**pdxS Pyridoxal 5'-phosphate synthase subunit PdxS, Bacillus subtilis**

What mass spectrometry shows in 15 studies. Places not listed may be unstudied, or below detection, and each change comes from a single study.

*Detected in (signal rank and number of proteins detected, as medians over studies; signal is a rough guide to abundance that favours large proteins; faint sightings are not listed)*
- pellicle biofilm	rank 44 of 2500 (1 study)
- spores and germinating cells	rank 88 of 1500 (1 study)
- spores	rank 120 of 1500 (2 studies, 65 to 170)
- cultured cells	rank 150 of 1600 (9 studies, middle half 69 to 190)

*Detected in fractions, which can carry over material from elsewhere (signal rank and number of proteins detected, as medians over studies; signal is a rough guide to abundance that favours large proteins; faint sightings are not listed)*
- cultured cells, soluble fraction	rank 97 of 1700 (1 study)
- cultured cells, cytosol	rank 140 of 930 (2 studies, 120 to 150)

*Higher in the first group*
- transition phase vs late exponential phase, ymcA deletion, in Bacillus subtilis 168 cells grown in LB: 1.9× (n=4)
- 20 h vs 8 h of biofilm growth, in pellicle biofilm of Bacillus subtilis NCIB 3610: 2× (n=3)
- 32 h vs 8 h of biofilm growth, in pellicle biofilm of Bacillus subtilis NCIB 3610: 1.5× (n=3)

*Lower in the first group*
- ymcA deletion vs wild type, late exponential phase, in Bacillus subtilis 168 cells grown in LB: 1.9× (n=4)